# Small molecules in serum of normoxic mice, positive-mode LC-MS

Serum from mice kept in room air was profiled on a commercial untargeted platform by liquid chromatography–mass spectrometry in positive ion mode, which favours amino acids, acylcarnitines and choline-containing lipids. The mice were controls for a study of how a short period of low oxygen protects organs against later injury.

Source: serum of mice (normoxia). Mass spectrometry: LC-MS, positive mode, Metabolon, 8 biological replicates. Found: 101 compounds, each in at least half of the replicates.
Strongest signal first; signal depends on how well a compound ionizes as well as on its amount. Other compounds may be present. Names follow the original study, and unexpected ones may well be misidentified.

Molecule	Detected in
Leucine	8/8
Tryptophan	8/8
Valine	8/8
Phenylalanine	8/8
Isoleucine	8/8
LPC 16:0	8/8
LPC 18:2	8/8
Tyrosine	8/8
LPC 18:0	8/8
Methionine	8/8
LPC 22:6 (tentative)	8/8
LPC 18:1	8/8
Creatine	8/8
Carnitine	8/8
Proline	8/8
LPC 20:4 (tentative)	8/8
Glycerophosphocholine	8/8
Stachydrine	8/8
Serotonin	8/8
LPC 20:3 (tentative)	8/8
Heme	8/8
LPC 0:0/16:0 (tentative)	8/8
Choline	8/8
Betaine	8/8
LPC 18:2 (tentative)	8/8
Glutamine	8/8
3-Dehydrocarnitine (tentative)	8/8
Pyroglutamic acid	8/8
LPC 16:1 (tentative)	8/8
Homostachydrine (tentative)	8/8
Pipecolic acid	8/8
Glutathione disulfide	8/8
LPC 18:0 (tentative)	8/8
Nicotinamide	8/8
gamma-Glutamylleucine	8/8
Cysteine-glutathione disulfide	8/8
Corticosterone	8/8
Adenosine	8/8
Citrulline	8/8
Alanine	8/8
Pantothenic acid	8/8
CAR 2:0	8/8
CAR 4:0	8/8
Arginine	8/8
N-delta-Acetylornithine (tentative)	8/8
N-Acetylleucine	8/8
CAR 16:0	8/8
gamma-Glutamylglutamine	8/8
CAR 18:1	8/8
LPE 22:6 (tentative)	8/8
gamma-Glutamylphenylalanine	8/8
LPC 17:0	8/8
gamma-Glutamylalanine	8/8
2-Aminoadipic acid	8/8
gamma-Glutamyltyrosine	8/8
Urocanic acid	8/8
Deoxycarnitine	8/8
CAR 5:0	8/8
LPC 14:0	8/8
gamma-Glutamylvaline	8/8
Ectoine	7/8
Kynurenine	8/8
Cytidine	8/8
LPC 20:0	8/8
CAR 3:0	8/8
Butyrylglycine	8/8
3-Ureidopropionic acid	8/8
Prolylhydroxyproline	8/8
Deoxycytidine	8/8
gamma-Glutamylmethionine	8/8
Sphingosine	8/8
CAR 6:0	8/8
gamma-Glutamylisoleucine (tentative)	8/8
Creatinine	8/8
Ergothioneine	8/8
Homocitrulline	8/8
N-Acetyl-beta-alanine	8/8
AMP	7/8
4-Guanidinobutanoic acid	8/8
N-Acetylisoleucine	8/8
gamma-Glutamyltryptophan	8/8
CAR 5:0;O	8/8
CAR 12:0	8/8
Sphinganine	7/8
Methacryloylglycine	8/8
Imidazolepropionic acid	8/8
7-Methylguanine	8/8
Ophthalmic acid	8/8
CAR 8:0	8/8
5'-Methylthioadenosine	8/8
4-Acetamidobutanoic acid	8/8
1-Methyladenosine	8/8
C-Glycosyltryptophan (tentative)	8/8
3-Methylcrotonylglycine	8/8
Anthranilic acid	8/8
Tiglylglycine	8/8
Xanthosine	8/8
Succinylcarnitine	8/8
1-Methylguanosine	8/8
Glycylvaline	7/8
N6-Carbamoylthreonyladenosine	7/8

Essential amino acids such as leucine, tryptophan, valine and phenylalanine lead, alongside several lysophosphatidylcholines. Heme and serotonin are also prominent; in serum these partly come from red cell lysis and platelet release during clotting.